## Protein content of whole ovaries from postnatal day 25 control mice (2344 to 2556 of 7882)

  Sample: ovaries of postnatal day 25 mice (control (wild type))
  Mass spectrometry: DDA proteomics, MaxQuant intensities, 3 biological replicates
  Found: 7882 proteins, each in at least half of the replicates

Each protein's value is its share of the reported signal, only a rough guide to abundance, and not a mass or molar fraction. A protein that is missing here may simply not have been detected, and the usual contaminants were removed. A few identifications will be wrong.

2344. Rabac1 – Prenylated Rab acceptor protein 1 [Q9Z0S9] [73 ppm]
2345. Acp6 – Lysophosphatidic acid phosphatase type 6 [Q8BP40] [73 ppm]
2346. Mcfd2 – Multiple coagulation factor deficiency protein 2 homolog [Q8K5B2] [73 ppm]
2347. Necap1 – Adaptin ear-binding coat-associated protein 1 [Q9CR95] [73 ppm]
2348. Cnot10 – CCR4-NOT transcription complex subunit 10 [Q8BH15] [73 ppm]
2349. Pwp1 – Periodic tryptophan protein 1 homolog [Q99LL5] [73 ppm]
2350. Clptm1 – Putative lipid scramblase CLPTM1 [Q8VBZ3] [73 ppm]
2351. Cryzl2 – Quinone oxidoreductase-like protein 2 [Q3UNZ8] [73 ppm]
2352. Scfd1 – Sec1 family domain-containing protein 1 [Q8BRF7] [73 ppm]
2353. Dnaja3 – DnaJ homolog subfamily A member 3, mitochondrial [Q99M87] [73 ppm]
2354. Cryzl1 – Quinone oxidoreductase-like protein 1 [Q921W4] [73 ppm]
2355. Ankfy1 – Rabankyrin-5 [Q810B6] [73 ppm]
2356. Itih1 – Inter-alpha-trypsin inhibitor heavy chain H1 [Q61702] [73 ppm]
2357. Gins2 – DNA replication complex GINS protein PSF2 [Q9D600] [73 ppm]
2358. Ppwd1 – Peptidylprolyl isomerase domain and WD repeat-containing protein 1 [Q8CEC6] [73 ppm]
2359. Atp2b4 – Plasma membrane calcium-transporting ATPase 4 [Q6Q477] [73 ppm]
2360. Hectd1 – E3 ubiquitin-protein ligase HECTD1 [Q69ZR2] [73 ppm]
2361. Arfip1 – Arfaptin-1 [G5E8V9] [73 ppm]
2362. Pdlim3 – PDZ and LIM domain protein 3 [O70209] [73 ppm]
2363. Zc3h15 – Zinc finger CCCH domain-containing protein 15 [Q3TIV5] [73 ppm]
2364. Cask – Peripheral plasma membrane protein CASK [O70589] [73 ppm]
2365. Ece1 – Endothelin-converting enzyme 1 [Q4PZA2] [73 ppm]
2366. Cbr4 – 3-oxoacyl-[acyl-carrier-protein] reductase [Q91VT4] [72 ppm]
2367. Mtmr9 – Myotubularin-related protein 9 [Q9Z2D0] [72 ppm]
2368. Gtf2e2 – General transcription factor IIE subunit 2 [Q9D902] [72 ppm]
2369. Mrpl45 – Large ribosomal subunit protein mL45 [Q9D0Q7] [72 ppm]
2370. Lhpp – Phospholysine phosphohistidine inorganic pyrophosphate phosphatase [Q9D7I5] [72 ppm]
2371. Man2b1 – Lysosomal alpha-mannosidase [O09159] [72 ppm]
2372. Hddc2 – 5'-deoxynucleotidase HDDC2 [Q3SXD3] [72 ppm]
2373. Usp47 – Ubiquitin carboxyl-terminal hydrolase 47 [Q8BY87] [72 ppm]
2374. Mtmr14 – Phosphatidylinositol-3,5-bisphosphate 3-phosphatase MTMR14 [Q8VEL2] [72 ppm]
2375. Mob4 – MOB-like protein phocein [Q6PEB6] [72 ppm]
2376. Ensa – Alpha-endosulfine [P60840] [72 ppm]
2377. Paip1 – Polyadenylate-binding protein-interacting protein 1 [Q8VE62] [72 ppm]
2378. Stam2 – Signal transducing adapter molecule 2 [O88811] [72 ppm]
2379. Ciao1 – Probable cytosolic iron-sulfur protein assembly protein CIAO1 [Q99KN2] [72 ppm]
2380. Esyt1 – Extended synaptotagmin-1 [Q3U7R1] [72 ppm]
2381. Larp7 – La-related protein 7 [Q05CL8] [72 ppm]
2382. Atxn2 – Ataxin-2 [O70305] [72 ppm]
2383. Rhot1 – Mitochondrial Rho GTPase 1 [Q8BG51] [72 ppm]
2384. Smtn – Smoothelin [Q921U8] [72 ppm]
2385. Rab9a – Ras-related protein Rab-9A [Q9R0M6] [72 ppm]
2386. Pdxk – Pyridoxal kinase [Q8K183] [72 ppm]
2387. Mtrex – Exosome RNA helicase MTR4 [Q9CZU3] [72 ppm]
2388. Cdipt – CDP-diacylglycerol--inositol 3-phosphatidyltransferase [Q8VDP6] [71 ppm]
2389. Fbp1 – Fructose-1,6-bisphosphatase 1 [Q9QXD6] [71 ppm]
2390. Coasy – Bifunctional coenzyme A synthase [Q9DBL7] [71 ppm]
2391. Pdcd10 – Programmed cell death protein 10 [Q8VE70] [71 ppm]
2392. Tmem165 – Putative divalent cation/proton antiporter TMEM165 [P52875] [71 ppm]
2393. Nup37 – Nucleoporin Nup37 [Q9CWU9] [71 ppm]
2394. Vps16 – Vacuolar protein sorting-associated protein 16 homolog [Q920Q4] [71 ppm]
2395. Man2a1 – Alpha-mannosidase 2 [P27046] [71 ppm]
2396. Mef2d – Myocyte-specific enhancer factor 2D [Q63943] [71 ppm]
2397. Ccdc47 – PAT complex subunit CCDC47 [Q9D024] [71 ppm]
2398. Strn3 – Striatin-3 [Q9ERG2] [71 ppm]
2399. YJ005_MOUSE – Uncharacterized protein FLJ45252 homolog [Q6PIU9] [71 ppm]
2400. Aldh5a1 – Succinate-semialdehyde dehydrogenase, mitochondrial [Q8BWF0] [71 ppm]
2401. Rprd1b – Regulation of nuclear pre-mRNA domain-containing protein 1B [Q9CSU0] [71 ppm]
2402. Nup88 – Nuclear pore complex protein Nup88 [Q8CEC0] [71 ppm]
2403. Tppp3 – Tubulin polymerization-promoting protein family member 3 [Q9CRB6] [71 ppm]
2404. Islr – Immunoglobulin superfamily containing leucine-rich repeat protein [Q6GU68] [71 ppm]
2405. Prune1 – Exopolyphosphatase PRUNE1 [Q8BIW1] [71 ppm]
2406. Ppp3ca – Protein phosphatase 3 catalytic subunit alpha [P63328] [71 ppm]
2407. Fbxo22 – F-box only protein 22 [Q78JE5] [71 ppm]
2408. Renbp – N-acylglucosamine 2-epimerase [P82343] [71 ppm]
2409. Sh3kbp1 – SH3 domain-containing kinase-binding protein 1 [Q8R550] [71 ppm]
2410. Smn1 – Survival motor neuron protein [P97801] [71 ppm]
2411. Bst2 – Bone marrow stromal antigen 2 [Q8R2Q8] [71 ppm]
2412. Mfsd10 – Major facilitator superfamily domain-containing protein 10 [Q9D2V8] [70 ppm]
2413. Cpsf7 – Cleavage and polyadenylation specificity factor subunit 7 [Q8BTV2] [70 ppm]
2414. Ociad1 – OCIA domain-containing protein 1 [Q9CRD0] [70 ppm]
2415. Nelfe – Negative elongation factor E [P19426] [70 ppm]
2416. Gclc – Glutamate--cysteine ligase catalytic subunit [P97494] [70 ppm]
2417. Gstm7 – Glutathione S-transferase Mu 7 [Q80W21] [70 ppm]
2418. Exosc5 – Exosome complex component RRP46 [Q9CRA8] [70 ppm]
2419. Nln – Neurolysin, mitochondrial [Q91YP2] [70 ppm]
2420. Arhgap31 – Rho GTPase-activating protein 31 [A6X8Z5] [70 ppm]
2421. Eif4ebp1 – Eukaryotic translation initiation factor 4E-binding protein 1 [Q60876] [70 ppm]
2422. Ttc38 – Tetratricopeptide repeat protein 38 [A3KMP2] [70 ppm]
2423. Mrpl13 – Large ribosomal subunit protein uL13m [Q9D1P0] [70 ppm]
2424. Septin4 – Septin-4 [P28661] [70 ppm]
2425. Arfgap2 – ADP-ribosylation factor GTPase-activating protein 2 [Q99K28] [70 ppm]
2426. Tssc4 – U5 small nuclear ribonucleoprotein TSSC4 [Q9JHE7] [70 ppm]
2427. B2m – Beta-2-microglobulin [P01887] [70 ppm]
2428. Wipi1 – WD repeat domain phosphoinositide-interacting protein 1 [Q8R3E3] [70 ppm]
2429. Slc25a10 – Mitochondrial dicarboxylate carrier [Q9QZD8] [70 ppm]
2430. Ube2r2 – Ubiquitin-conjugating enzyme E2 R2 [Q6ZWZ2] [70 ppm]
2431. Cluh – Clustered mitochondria protein homolog [Q5SW19] [70 ppm]
2432. Mrpl22 – Large ribosomal subunit protein uL22m [Q8BU88] [70 ppm]
2433. Gtf2f1 – General transcription factor IIF subunit 1 [Q3THK3] [69 ppm]
2434. Brca2 – Breast cancer type 2 susceptibility protein homolog [P97929] [69 ppm]
2435. Wdr26 – WD repeat-containing protein 26 [Q8C6G8] [69 ppm]
2436. L3hypdh – Trans-L-3-hydroxyproline dehydratase [Q9CXA2] [69 ppm]
2437. Vwa8 – von Willebrand factor A domain-containing protein 8 [Q8CC88] [69 ppm]
2438. Thoc6 – THO complex subunit 6 homolog [Q5U4D9] [69 ppm]
2439. Rrp1 – Ribosomal RNA processing protein 1 homolog A [P56183] [69 ppm]
2440. Brd3 – Bromodomain-containing protein 3 [Q8K2F0] [69 ppm]
2441. Tes – Testin [P47226] [69 ppm]
2442. Mt1 – Metallothionein-1 [P02802] [69 ppm]
2443. Med17 – Mediator of RNA polymerase II transcription subunit 17 [Q8VCD5] [69 ppm]
2444. Gaa – Lysosomal alpha-glucosidase [P70699] [69 ppm]
2445. Esyt2 – Extended synaptotagmin-2 [Q3TZZ7] [69 ppm]
2446. Prpf38b – Pre-mRNA-splicing factor 38B [Q80SY5] [69 ppm]
2447. Polr2j – DNA-directed RNA polymerase II subunit RPB11 [O08740] [69 ppm]
2448. Atf7ip – Activating transcription factor 7-interacting protein 1 [Q7TT18] [69 ppm]
2449. Nudcd1 – NudC domain-containing protein 1 [Q6PIP5] [69 ppm]
2450. Ndufa9 – NADH dehydrogenase [ubiquinone] 1 alpha subcomplex subunit 9, mitochondrial [Q9DC69] [69 ppm]
2451. Slc4a1 – Band 3 anion transport protein [P04919] [69 ppm]
2452. Fn3krp – Ketosamine-3-kinase [Q8K274] [69 ppm]
2453. Bckdha – 2-oxoisovalerate dehydrogenase subunit alpha, mitochondrial [P50136] [69 ppm]
2454. Osgep – tRNA N6-adenosine threonylcarbamoyltransferase [Q8BWU5] [69 ppm]
2455. Cstf1 – Cleavage stimulation factor subunit 1 [Q99LC2] [69 ppm]
2456. Scrn2 – Secernin-2 [Q8VCA8] [69 ppm]
2457. Epn2 – Epsin-2 [Q8CHU3] [69 ppm]
2458. Gns – N-acetylglucosamine-6-sulfatase [Q8BFR4] [68 ppm]
2459. Lama2 – Laminin subunit alpha-2 [Q60675] [68 ppm]
2460. Wdr33 – pre-mRNA 3' end processing protein WDR33 [Q8K4P0] [68 ppm]
2461. Hdhd5 – Haloacid dehalogenase-like hydrolase domain-containing 5 [Q91WM2] [68 ppm]
2462. Parn – Poly(A)-specific ribonuclease PARN [Q8VDG3] [68 ppm]
2463. Dpp7 – Dipeptidyl peptidase 2 [Q9ET22] [68 ppm]
2464. Fkbp15 – FK506-binding protein 15 [Q6P9Q6] [68 ppm]
2465. Ptrh2 – Peptidyl-tRNA hydrolase 2, mitochondrial [Q8R2Y8] [68 ppm]
2466. Ank2 – Ankyrin-2 [Q8C8R3] [68 ppm]
2467. Bcas2 – Pre-mRNA-splicing factor SPF27 [Q9D287] [68 ppm]
2468. Lmcd1 – LIM and cysteine-rich domains protein 1 [Q8VEE1] [68 ppm]
2469. Rpia – Ribose-5-phosphate isomerase [P47968] [68 ppm]
2470. Frg1 – Protein FRG1 [P97376] [68 ppm]
2471. Coa3 – Cytochrome c oxidase assembly factor 3 homolog, mitochondrial [Q9D2R6] [68 ppm]
2472. Cbr3 – Carbonyl reductase [NADPH] 3 [Q8K354] [68 ppm]
2473. Clasp2 – CLIP-associating protein 2 [Q8BRT1] [68 ppm]
2474. Lztfl1 – Leucine zipper transcription factor-like protein 1 [Q9JHQ5] [68 ppm]
2475. Dnajb4 – DnaJ homolog subfamily B member 4 [Q9D832] [68 ppm]
2476. Ptges2 – Prostaglandin E synthase 2 [Q8BWM0] [68 ppm]
2477. Nfib – Nuclear factor 1 B-type [P97863] [68 ppm]
2478. Smarcd2 – SWI/SNF-related matrix-associated actin-dependent regulator of chromatin subfamily D member 2 [Q99JR8] [68 ppm]
2479. Enoph1 – Enolase-phosphatase E1 [Q8BGB7] [67 ppm]
2480. Plcd3 – 1-phosphatidylinositol 4,5-bisphosphate phosphodiesterase delta-3 [Q8K2J0] [67 ppm, seen in 2 of 3]
2481. Eml2 – Echinoderm microtubule-associated protein-like 2 [Q7TNG5] [67 ppm]
2482. Col14a1 – Collagen alpha-1(XIV) chain [Q80X19] [67 ppm]
2483. Cmas – N-acylneuraminate cytidylyltransferase [Q99KK2] [67 ppm]
2484. Uba6 – Ubiquitin-like modifier-activating enzyme 6 [Q8C7R4] [67 ppm]
2485. Cpsf4 – Cleavage and polyadenylation specificity factor subunit 4 [Q8BQZ5] [67 ppm]
2486. Exoc4 – Exocyst complex component 4 [O35382] [67 ppm]
2487. Smad4 – Mothers against decapentaplegic homolog 4 [P97471] [67 ppm]
2488. Txnl4a – Thioredoxin-like protein 4A [P83877] [67 ppm]
2489. Ap3m1 – AP-3 complex subunit mu-1 [Q9JKC8] [67 ppm]
2490. Stat3 – Signal transducer and activator of transcription 3 [P42227] [67 ppm]
2491. Pir – Pirin [Q9D711] [67 ppm]
2492. Atp6v0d1 – V-type proton ATPase subunit d 1 [P51863] [67 ppm]
2493. Dock7 – Dedicator of cytokinesis protein 7 [Q8R1A4] [67 ppm]
2494. Wiz – Protein Wiz [O88286] [67 ppm]
2495. Rabif – Guanine nucleotide exchange factor MSS4 [Q91X96] [67 ppm]
2496. Naa35 – N-alpha-acetyltransferase 35, NatC auxiliary subunit [Q6PHQ8] [67 ppm]
2497. Prnp – Major prion protein [P04925] [67 ppm]
2498. Plpp3 – Phospholipid phosphatase 3 [Q99JY8] [67 ppm]
2499. Sorbs1 – Sorbin and SH3 domain-containing protein 1 [Q62417] [67 ppm]
2500. Pon3 – Serum paraoxonase/lactonase 3 [Q62087] [67 ppm]
2501. CA198_MOUSE – Uncharacterized protein C1orf198 homolog [Q8C3W1] [67 ppm]
2502. Ktn1 – Kinectin [Q61595] [67 ppm]
2503. Ca14 – Carbonic anhydrase 14 [Q9WVT6] [67 ppm]
2504. Dpysl4 – Dihydropyrimidinase-related protein 4 [O35098] [67 ppm]
2505. Mgst3 – Glutathione S-transferase 3, mitochondrial [Q9CPU4] [67 ppm]
2506. Twf2 – Twinfilin-2 [Q9Z0P5] [67 ppm]
2507. Cutc – Copper homeostasis protein cutC homolog [Q9D8X1] [67 ppm]
2508. Psmg2 – Proteasome assembly chaperone 2 [Q9EST4] [66 ppm]
2509. Slc25a22 – Mitochondrial glutamate carrier 1 [Q9D6M3] [66 ppm]
2510. Spag7 – Sperm-associated antigen 7 [Q7TNE3] [66 ppm]
2511. Bcl2l13 – Bcl-2-like protein 13 [P59017] [66 ppm]
2512. Ppp4r3a – Serine/threonine-protein phosphatase 4 regulatory subunit 3A [Q6P2K6] [66 ppm]
2513. Exosc2 – Exosome complex component RRP4 [Q8VBV3] [66 ppm]
2514. Cdc23 – Cell division cycle protein 23 homolog [Q8BGZ4] [66 ppm]
2515. Plod3 – Multifunctional procollagen lysine hydroxylase and glycosyltransferase LH3 [Q9R0E1] [66 ppm]
2516. Abhd10 – Palmitoyl-protein thioesterase ABHD10, mitochondrial [Q6PE15] [66 ppm]
2517. Mapk14 – Mitogen-activated protein kinase 14 [P47811] [66 ppm]
2518. Tdrp – Testis development-related protein [Q8C5P7] [66 ppm]
2519. Srprb – Signal recognition particle receptor subunit beta [P47758] [66 ppm]
2520. Ebp – 3-beta-hydroxysteroid-Delta(8),Delta(7)-isomerase [P70245] [66 ppm]
2521. Grwd1 – Glutamate-rich WD repeat-containing protein 1 [Q810D6] [66 ppm]
2522. Ppfibp1 – Liprin-beta-1 [Q8C8U0] [66 ppm]
2523. Smndc1 – Survival of motor neuron-related-splicing factor 30 [Q8BGT7] [66 ppm]
2524. Lamtor2 – Ragulator complex protein LAMTOR2 [Q9JHS3] [66 ppm]
2525. Acot13 – Acyl-coenzyme A thioesterase 13 [Q9CQR4] [66 ppm]
2526. Rab8a – Ras-related protein Rab-8A [P55258] [66 ppm]
2527. Irf2bp1 – Interferon regulatory factor 2-binding protein 1 [Q8R3Y8] [66 ppm]
2528. Gmpr2 – GMP reductase 2 [Q99L27] [66 ppm]
2529. Ankrd17 – Ankyrin repeat domain-containing protein 17 [Q99NH0] [66 ppm]
2530. Commd10 – COMM domain-containing protein 10 [Q8JZY2] [66 ppm]
2531. Dok1 – Docking protein 1 [P97465] [66 ppm]
2532. Iqgap2 – Ras GTPase-activating-like protein IQGAP2 [Q3UQ44] [66 ppm]
2533. Strbp – Spermatid perinuclear RNA-binding protein [Q91WM1] [65 ppm]
2534. Dennd3 – DENN domain-containing protein 3 [A2RT67] [65 ppm]
2535. Itga1 – Integrin alpha-1 [Q3V3R4] [65 ppm]
2536. Plcd1 – 1-phosphatidylinositol 4,5-bisphosphate phosphodiesterase delta-1 [Q8R3B1] [65 ppm]
2537. Ncbp1 – Nuclear cap-binding protein subunit 1 [Q3UYV9] [65 ppm]
2538. Mfap1a – Microfibrillar-associated protein 1A [C0HKD8] [65 ppm]
2539. Gtf3c4 – General transcription factor 3C polypeptide 4 [Q8BMQ2] [65 ppm]
2540. Mgarp – Protein MGARP [Q8VI64] [65 ppm]
2541. Kpna6 – Importin subunit alpha-7 [O35345] [65 ppm]
2542. Pdk1 – [Pyruvate dehydrogenase (acetyl-transferring)] kinase isozyme 1, mitochondrial [Q8BFP9] [65 ppm]
2543. Synrg – Synergin gamma [Q5SV85] [65 ppm]
2544. Greb1 – Protein GREB1 [Q3UHK3] [65 ppm]
2545. Thoc3 – THO complex subunit 3 [Q8VE80] [65 ppm]
2546. Tpsb2 – Tryptase beta-2 [P21845] [65 ppm]
2547. Krt18 – Keratin, type I cytoskeletal 18 [P05784] [65 ppm]
2548. Pepd – Xaa-Pro dipeptidase [Q11136] [65 ppm]
2549. Tmlhe – Trimethyllysine dioxygenase, mitochondrial [Q91ZE0] [65 ppm]
2550. Washc4 – WASH complex subunit 4 [Q3UMB9] [65 ppm]
2551. Pinx1 – PIN2/TERF1-interacting telomerase inhibitor 1 [Q9CZX5] [65 ppm]
2552. Fbxw15 – F-box/WD repeat-containing protein 15 [L7N1X6] [65 ppm]
2553. Abhd11 – sn-1-specific diacylglycerol lipase ABHD11 [Q8K4F5] [65 ppm]
2554. Tmem30a – Cell cycle control protein 50A [Q8VEK0] [65 ppm]
2555. Evpl – Envoplakin [Q9D952] [65 ppm]
2556. Nol11 – Nucleolar protein 11 [Q8BJW5] [65 ppm]